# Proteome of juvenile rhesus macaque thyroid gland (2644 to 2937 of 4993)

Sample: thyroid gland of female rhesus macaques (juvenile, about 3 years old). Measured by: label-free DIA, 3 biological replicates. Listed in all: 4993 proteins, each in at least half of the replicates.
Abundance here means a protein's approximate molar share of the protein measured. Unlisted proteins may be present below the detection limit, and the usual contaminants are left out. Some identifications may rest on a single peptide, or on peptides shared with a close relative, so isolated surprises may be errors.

Rank	Gene or accession	Description	Amount (ppm)	Seen in
2644	NUBP2	NUBP iron-sulfur cluster assembly factor 2, cytosolic	7.8	3/3
2645	S100B	Protein S100	7.8	3/3
2646	TBC1D25	TBC1 domain family member 25	7.8	3/3
2647	SDF4	45 kDa calcium-binding protein	7.8	3/3
2648	BRK1	Protein BRICK1	7.8	3/3
2649	CLYBL	Citramalyl-CoA lyase, mitochondrial	7.8	3/3
2650	EPS15L1	Epidermal growth factor receptor substrate 15-like 1	7.8	3/3
2651	F6T360		7.8	3/3
2652	SGCD	Sarcoglycan delta	7.8	3/3
2653	TSC22D1	TSC22 domain family protein 1	7.8	3/3
2654	XPO7	Exportin-7	7.8	3/3
2655	MAMDC2	MAM domain-containing protein 2	7.8	3/3
2656	EGK_03782	Sulfite oxidase, mitochondrial	7.8	3/3
2657	GLRX5	Glutaredoxin-related protein 5, mitochondrial	7.7	3/3
2658	ARSD	Arylsulfatase D	7.7	3/3
2659	F7EHJ7		7.7	3/3
2660	A0A1D5RL07		7.7	2/3
2661	GCLM	Glutamate--cysteine ligase regulatory subunit	7.7	3/3
2662	STX4	Syntaxin-4	7.7	3/3
2663	EGK_05273	Echinoderm microtubule-associated protein-like 4	7.7	3/3
2664	GGH	folate gamma-glutamyl hydrolase	7.7	3/3
2665	TMEM126A	Transmembrane protein 126A	7.7	3/3
2666	NEIL2	Endonuclease 8-like 2	7.7	3/3
2667	CCDC93	Coiled-coil domain-containing protein 93	7.7	3/3
2668	A0A1D5QA49		7.7	3/3
2669	SEC23IP	SEC23-interacting protein	7.7	3/3
2670	ECPAS	Proteasome adapter and scaffold protein ECM29	7.7	3/3
2671	ATP6V0D1	V-type proton ATPase subunit	7.7	3/3
2672	COQ6	Ubiquinone biosynthesis monooxygenase COQ6, mitochondrial	7.7	3/3
2673	IMPDH2	Inosine-5'-monophosphate dehydrogenase	7.7	3/3
2674	KRBOX1	Golgi associated kinase 1A	7.7	3/3
2675	CRISP3	Cysteine rich secretory protein 3	7.7	3/3
2676	PRKAR2B	Protein kinase cAMP-dependent type II regulatory subunit beta	7.7	3/3
2677	F7GLR3		7.6	3/3
2678	SART3	Spliceosome associated factor 3, U4/U6 recycling protein	7.6	3/3
2679	FCGR2B	Low affinity immunoglobulin gamma Fc region receptor III-A	7.6	3/3
2680	EGK_20226	CD99 antigen	7.6	3/3
2681	VPS4A	Beta-2-syntrophin	7.6	3/3
2682	A0A1D5Q8L9		7.6	3/3
2683	PITPNA	Phosphatidylinositol transfer protein alpha isoform	7.6	3/3
2684	ABCB4	ATP binding cassette subfamily B member 4	7.6	2/3
2685	EGK_14008	Mitochondrial-processing peptidase subunit beta	7.6	3/3
2686	GALNT16	Polypeptide N-acetylgalactosaminyltransferase	7.6	3/3
2687	EGK_10000	Thyroid receptor-interacting protein 10	7.6	3/3
2688	XPOT	Exportin-T	7.6	3/3
2689	F6WWG3		7.6	3/3
2690	A0A1D5R0R4		7.6	3/3
2691	ROCK2	Rho-associated protein kinase	7.6	3/3
2692	EGK_11038	Leukocyte receptor cluster member 4	7.6	3/3
2693	PLAA	Phospholipase A-2-activating protein	7.6	3/3
2694	NKX2-1	Thyroid nuclear factor 1	7.6	3/3
2695	PKP3	Plakophilin 3	7.5	3/3
2696	A0A1D5QTY4		7.5	3/3
2697	SBDS	Ribosome maturation protein SBDS	7.5	3/3
2698	C8A	Complement C8 alpha chain	7.5	3/3
2699	EGK_18190	Nidogen-2	7.5	3/3
2700	TACC1	Transforming acidic coiled-coil containing protein 1	7.5	3/3
2701	A0A1D5QGS0		7.5	3/3
2702	TIMP1	Metalloproteinase inhibitor 1	7.5	3/3
2703	A0A1D5Q9E7		7.5	3/3
2704	LNPK	Endoplasmic reticulum junction formation protein lunapark	7.5	3/3
2705	SEPTIN6	Septin	7.5	3/3
2706	MPC1	Mitochondrial pyruvate carrier	7.5	2/3
2707	TRAPPC1	Potassium voltage-gated channel subfamily A regulatory beta subunit 3	7.5	3/3
2708	A0A1D5QJB5		7.5	3/3
2709	SGTA	Small glutamine-rich tetratricopeptide repeat-containing protein alpha	7.5	3/3
2710	LSM14A	LSM14A mRNA processing body assembly factor	7.5	3/3
2711	A0A1D5QRF5		7.5	3/3
2712	EGK_11469	Inositol 1,4,5-trisphosphate receptor	7.4	3/3
2713	RAE1	Rae1 protein homolog	7.4	3/3
2714	DDR1	Epithelial discoidin domain-containing receptor 1	7.4	3/3
2715	SYNJ2BP	Synaptojanin-2-binding protein	7.4	3/3
2716	EGK_11403	BIG2 domain-containing protein	7.4	3/3
2717	CGGBP1	CGG triplet repeat-binding protein 1	7.4	3/3
2718	THNSL2	Threonine synthase-like 2	7.4	3/3
2719	HSPE1	10 kDa heat shock protein, mitochondrial	7.4	3/3
2720	THADA	tRNA (32-2'-O)-methyltransferase regulator THADA	7.4	3/3
2721	ERAP1	Aminopeptidase	7.4	3/3
2722	FAM234A	Protein FAM234A	7.4	3/3
2723	A0A1D5QC93		7.4	3/3
2724	NECTIN2	Nectin cell adhesion molecule 2	7.4	3/3
2725	NPLOC4	Nuclear protein localization protein 4 homolog	7.4	3/3
2726	PPP2R2A	Serine/threonine-protein phosphatase 2A 55 kDa regulatory subunit B	7.4	3/3
2727	F7HRG6		7.4	3/3
2728	STAT6	Signal transducer and activator of transcription	7.4	3/3
2729	COPG2	Coatomer subunit gamma	7.4	3/3
2730	DOCK5	Dedicator of cytokinesis 5	7.4	3/3
2731	POGLUT1	Protein O-glucosyltransferase 1	7.4	3/3
2732	PARP3	Poly [ADP-ribose] polymerase	7.4	3/3
2733	CACNA2D1	Voltage-dependent calcium channel subunit alpha-2/delta-1	7.4	3/3
2734	F6Q1W7		7.4	3/3
2735	A0A1D5Q1E8		7.3	3/3
2736	HTRA1	Serine protease HTRA1	7.3	3/3
2737	BAX	Apoptosis regulator BAX	7.3	3/3
2738	EGK_10043	small monomeric GTPase	7.3	3/3
2739	EIF2B1	Translation initiation factor eIF2B subunit alpha	7.3	3/3
2740	SMC3	Structural maintenance of chromosomes protein	7.3	3/3
2741	F7CVX8		7.3	3/3
2742	TOM1	Target of myb1 membrane trafficking protein	7.3	3/3
2743	A0A1D5QR02		7.3	3/3
2744	NDUFAF3	NADH dehydrogenase [ubiquinone] 1 alpha subcomplex assembly factor 3	7.3	3/3
2745	CAPN5	Calpain-5	7.3	3/3
2746	GBF1	Golgi-specific brefeldin A-resistance guanine nucleotide exchange factor 1	7.3	3/3
2747	GPLD1	Phosphatidylinositol-glycan-specific phospholipase D	7.3	3/3
2748	PDPR	Pyruvate dehydrogenase phosphatase regulatory subunit, mitochondrial	7.3	3/3
2749	F7HTP1		7.3	3/3
2750	FABP3	Fatty acid binding protein 3	7.3	3/3
2751	SLMAP	Sarcolemmal membrane-associated protein	7.3	3/3
2752	MTX2	Metaxin-2	7.3	3/3
2753	STAG2	Cohesin subunit SA	7.3	3/3
2754	SNX18	Sorting nexin 18	7.3	3/3
2755	TMEM201	Transmembrane protein 201	7.3	3/3
2756	CHP1	Calcineurin like EF-hand protein 1	7.3	3/3
2757	PSME3	Proteasome activator complex subunit 3	7.3	3/3
2758	YKT6	Synaptobrevin homolog YKT6	7.2	3/3
2759	EGK_03970	Acyl-CoA synthetase short-chain family member 3, mitochondrial	7.2	3/3
2760	TMEM88	Transmembrane protein 88	7.2	3/3
2761	A0A1D5Q2F0		7.2	3/3
2762	DCK	Deoxycytidine kinase	7.2	3/3
2763	ALG13	UDP-N-acetylglucosamine transferase subunit ALG13	7.2	3/3
2764	A0A1D5QZS0		7.2	3/3
2765	HS1BP3	HCLS1-binding protein 3	7.2	3/3
2766	F7GWL3	Adenylate kinase active site lid domain-containing protein	7.2	3/3
2767	F7EEB8		7.2	3/3
2768	YIPF5	Protein YIPF	7.2	3/3
2769	A0A1D5QL30		7.2	3/3
2770	SLK	non-specific serine/threonine protein kinase	7.2	3/3
2771	SRSF4	Serine and arginine rich splicing factor 4	7.2	3/3
2772	A0A1D5R5G0		7.2	3/3
2773	EFHD1	EF-hand domain family member D1	7.2	3/3
2774	ADISSP	Adipose-secreted signaling protein	7.2	2/3
2775	GALNT2	Polypeptide N-acetylgalactosaminyltransferase	7.2	3/3
2776	A0A1D5R289		7.2	3/3
2777	MAP2K2	Dual specificity mitogen-activated protein kinase kinase 2	7.2	3/3
2778	UMPS	Uridine 5'-monophosphate synthase	7.2	3/3
2779	EGK_09570	Rho-associated protein kinase 1	7.2	3/3
2780	A0A1D5R6B2		7.2	3/3
2781	PAK1	non-specific serine/threonine protein kinase	7.1	3/3
2782	SNRNP40	U5 small nuclear ribonucleoprotein 40 kDa protein	7.1	3/3
2783	NDUFV3	NADH:ubiquinone oxidoreductase subunit V3	7.1	3/3
2784	RAB23	Ras-related protein Rab-23	7.1	3/3
2785	A0A1D5RGK5		7.1	3/3
2786	PTGES2	Prostaglandin E synthase 2	7.1	3/3
2787	VAMP7	Vesicle-associated membrane protein 7	7.1	3/3
2788	TMEM55B	Phosphatidylinositol-4,5-bisphosphate 4-phosphatase	7.1	3/3
2789	A0A1D5R044		7.1	3/3
2790	PFAS	Phosphoribosylformylglycinamidine synthase	7.1	3/3
2791	Q9GLR2	Demidefensin-3	7.1	3/3
2792	ACSS2	Acetyl-coenzyme A synthetase, cytoplasmic	7.1	3/3
2793	PLS1	Plastin 1	7.1	3/3
2794	SCRN2	Secernin-2	7.1	3/3
2795	SLC12A4	Solute carrier family 12 member 4	7.1	3/3
2796	MRPL45	Large ribosomal subunit protein mL45	7.1	3/3
2797	F7HKB4		7.1	2/3
2798	SLC27A4	Arachidonate--CoA ligase	7.1	3/3
2799	ATRN	Attractin	7.1	3/3
2800	SYAP1	Synapse-associated protein 1	7.1	3/3
2801	TBCC	Tubulin-specific chaperone C	7.1	3/3
2802	MTMR9	Myotubularin-related protein 9	7.1	3/3
2803	ST3GAL4	CMP-N-acetylneuraminate-beta-galactosamide-alpha-2,3-sialyltransferase 4	7.1	3/3
2804	SUPT4H1	Transcription elongation factor SPT4	7.1	3/3
2805	A0A1D5Q3F5		7.1	3/3
2806	UBQLN1	Ubiquilin 1	7.1	3/3
2807	A0A1D5R1Y1		7	2/3
2808	ERO1B	Endoplasmic reticulum oxidoreductase 1 beta	7	3/3
2809	EGK_18609	Uridine diphosphate glucose pyrophosphatase NUDT14	7	3/3
2810	ZNF428	Zinc finger protein 428	7	3/3
2811	F7GZF7		7	3/3
2812	MMUT	Methylmalonyl-CoA mutase, mitochondrial	7	3/3
2813	RTN1	Reticulon	7	3/3
2814	A0A1D5RE25		7	3/3
2815	BAG3	BAG family molecular chaperone regulator 3	7	3/3
2816	ACTR10	Actin-related protein 10	7	3/3
2817	NDUFB5	NADH dehydrogenase [ubiquinone] 1 beta subcomplex subunit 5, mitochondrial	7	3/3
2818	TNNI3K	TNNI3 interacting kinase	7	2/3
2819	POLR2L	DNA-directed RNA polymerases I, II, and III subunit RPABC5	7	3/3
2820	DIPK2A	Divergent protein kinase domain 2A	7	3/3
2821	MTPAP	Mitochondrial poly(A) polymerase	7	2/3
2822	DNASE1L1	Deoxyribonuclease	7	3/3
2823	STX16	Aminopeptidase like 1	7	3/3
2824	EGK_14813	Signal peptide, CUB and EGF-like domain-containing protein 3	7	3/3
2825	DOCK9	Dedicator of cytokinesis 9	7	3/3
2826	FGF2	Fibroblast growth factor	7	3/3
2827	A0A1D5Q3W5		7	3/3
2828	SLC25A40	Mitochondrial glutathione transporter SLC25A40	7	3/3
2829	ASPSCR1	Tether containing UBX domain for GLUT4	7	3/3
2830	UBFD1	Ubiquitin domain-containing protein UBFD1	6.9	3/3
2831	A0A1D5QMH5		6.9	3/3
2832	MRPL19	Large ribosomal subunit protein bL19m	6.9	3/3
2833	C1S	Complement C1s subcomponent	6.9	3/3
2834	A0A1D5QUE9		6.9	3/3
2835	PITPNM3	PITPNM family member 3	6.9	2/3
2836	CPT1A	Carnitine O-palmitoyltransferase 1, liver isoform	6.9	3/3
2837	F7F4V7		6.9	3/3
2838	EXOC3L2	Exocyst complex component 3 like 2	6.9	3/3
2839	ARHGEF6	Rac/Cdc42 guanine nucleotide exchange factor 6	6.9	3/3
2840	LOC716188	Nipsnap homolog 3B	6.9	3/3
2841	EXOC8	Exocyst complex component 8	6.9	3/3
2842	LSM12	LSM12 homolog	6.9	3/3
2843	ADPGK	ADP-dependent glucokinase	6.9	3/3
2844	SLC25A20	Mitochondrial carnitine/acylcarnitine carrier protein	6.9	3/3
2845	A0A1D5R6T2		6.9	3/3
2846	NECAP2	NECAP endocytosis associated 2	6.9	3/3
2847	HOOK3	Protein Hook homolog 3	6.9	3/3
2848	STAM2	Signal transducing adaptor molecule 2	6.9	3/3
2849	FADS2	Acyl-CoA 6-desaturase	6.9	2/3
2850	CD2BP2	CD2 cytoplasmic tail binding protein 2	6.9	3/3
2851	RPA3	Replication protein A 14 kDa subunit	6.9	3/3
2852	VPS35L	VPS35 endosomal protein-sorting factor-like	6.9	3/3
2853	TBC1D24	N-acetylglucosamine-6-phosphate deacetylase	6.9	3/3
2854	PBDC1	Polysaccharide biosynthesis domain containing 1	6.9	3/3
2855	COA4	Coiled-coil-helix-coiled-coil-helix domain-containing protein 8	6.8	3/3
2856	EGK_15361	Laminin subunit alpha-2	6.8	3/3
2857	LOC711440	NADP-dependent oxidoreductase domain-containing protein	6.8	3/3
2858	AGFG1	Arf-GAP domain and FG repeat-containing protein 1	6.8	3/3
2859	ENDOD1	Endonuclease domain containing 1	6.8	3/3
2860	OGFOD3	2-oxoglutarate and iron-dependent oxygenase domain-containing protein 3	6.8	3/3
2861	ACACA	Acetyl-CoA carboxylase 1	6.8	3/3
2862	A0A1D5Q938		6.8	3/3
2863	TNRC6A	Trinucleotide repeat containing adaptor 6A	6.8	3/3
2864	A0A1D5QNQ0		6.8	3/3
2865	VPS4B	vesicle-fusing ATPase	6.8	3/3
2866	CPT1B	Carnitine O-palmitoyltransferase 1, muscle isoform	6.8	2/3
2867	NDUFAF7	Protein arginine methyltransferase NDUFAF7	6.8	3/3
2868	MMRN2	Multimerin-2	6.8	3/3
2869	TBC1D15	TBC1 domain family member 15	6.8	3/3
2870	ATE1	Arginyl-tRNA--protein transferase 1	6.8	3/3
2871	STARD5	StAR related lipid transfer domain containing 5	6.8	3/3
2872	EGK_01228	Threonine--tRNA ligase, mitochondrial	6.8	3/3
2873	LRPAP1	LDL receptor related protein associated protein 1	6.8	3/3
2874	PCNA	DNA sliding clamp PCNA	6.8	3/3
2875	NFS1	Cysteine desulfurase	6.8	3/3
2876	A0A1D5QQD8		6.8	3/3
2877	FITM2	Fat storage-inducing transmembrane protein 2	6.8	3/3
2878	A0A1D5Q761		6.7	3/3
2879	LMCD1	LIM and cysteine-rich domains protein 1	6.7	3/3
2880	MAP3K20	Mitogen-activated protein kinase kinase kinase 20	6.7	3/3
2881	A0A1D5QWD2		6.7	3/3
2882	PITPNB	Phosphatidylinositol transfer protein beta isoform	6.7	3/3
2883	A0A1D5RA11		6.7	3/3
2884	APH1A	Gamma-secretase subunit APH-1	6.7	3/3
2885	FLII	Protein flightless-1 homolog	6.7	3/3
2886	MVK	Mevalonate kinase	6.7	3/3
2887	SRP72	Signal recognition particle 72	6.7	3/3
2888	RMDN1	Regulator of microtubule dynamics protein 1	6.7	3/3
2889	TTC1	Tetratricopeptide repeat protein 1	6.7	3/3
2890	EGK_16508	Actin, cytoplasmic 1	6.7	2/3
2891	GIT2	GIT ArfGAP 2	6.7	3/3
2892	RHOG	Rho-related GTP-binding protein RhoG	6.7	3/3
2893	GTF2A1	Ral transcription factor IIA subunit 1	6.7	3/3
2894	CAMK2B	calcium/calmodulin-dependent protein kinase	6.7	3/3
2895	GLS	glutaminase	6.7	3/3
2896	EGK_18995	Armadillo repeat-containing protein 1	6.7	3/3
2897	ECM1	Extracellular matrix protein 1	6.7	3/3
2898	PAWR	Pro-apoptotic WT1 regulator	6.7	3/3
2899	A0A1D5QEF1		6.7	3/3
2900	A0A1D5QB80		6.7	3/3
2901	MRPL18	Large ribosomal subunit protein uL18m	6.6	3/3
2902	F7EVM9		6.6	3/3
2903	NDUFA11	NADH dehydrogenase [ubiquinone] 1 alpha subcomplex subunit 11	6.6	3/3
2904	DAB2	DAB adaptor protein 2	6.6	3/3
2905	FCGR3A	Low affinity immunoglobulin gamma Fc region receptor III-A	6.6	3/3
2906	ALG2	Alpha-1,3/1,6-mannosyltransferase ALG2	6.6	3/3
2907	CDK5	Cyclin-dependent kinase 5	6.6	3/3
2908	TRNT1	CCA tRNA nucleotidyltransferase 1, mitochondrial	6.6	3/3
2909	MIEN1	Migration and invasion enhancer 1	6.6	3/3
2910	GYS2	Glycogen [starch] synthase	6.6	3/3
2911	UCHL3	Ubiquitin carboxyl-terminal hydrolase	6.6	3/3
2912	SCFD1	Sec1 family domain-containing protein 1	6.6	3/3
2913	G7MSK1		6.6	3/3
2914	F6UMF0		6.6	3/3
2915	RAB8B	small monomeric GTPase	6.6	3/3
2916	A0A1D5QYU1	Selenoprotein P N-terminal domain-containing protein	6.6	3/3
2917	STK24	Serine/threonine-protein kinase 24	6.6	3/3
2918	EGK_16049	HCV F-transactivated protein 1	6.6	3/3
2919	A0A1D5QLS5		6.6	3/3
2920	MRPS25	Small ribosomal subunit protein mS25	6.6	2/3
2921	FUNDC2	FUN14 domain-containing protein 2	6.6	3/3
2922	THOP1	Thimet oligopeptidase	6.6	3/3
2923	SNCG	Gamma-synuclein	6.6	3/3
2924	A0A1D5QYW4		6.6	3/3
2925	PTPMT1	Phosphatidylglycerophosphatase and protein-tyrosine phosphatase 1	6.6	3/3
2926	PPIL1	Peptidyl-prolyl cis-trans isomerase	6.6	3/3
2927	A0A1D5QC65		6.6	3/3
2928	SH2B1	Calcium-transporting ATPase	6.5	3/3
2929	AP3M1	AP-3 complex subunit mu-1	6.5	3/3
2930	TMEM9B	TMEM9 domain family member B	6.5	3/3
2931	F7H795		6.5	3/3
2932	EGK_04815	ATP-binding cassette sub-family B member 6	6.5	3/3
2933	A0A1D5Q782		6.5	3/3
2934	RABGAP1	Rab GTPase-activating protein 1	6.5	3/3
2935	A0A1D5QQ18		6.5	3/3
2936	MTCP1NB	Cx9C motif-containing protein 4	6.5	3/3
2937	SEC63	Translocation protein SEC63 homolog	6.5	3/3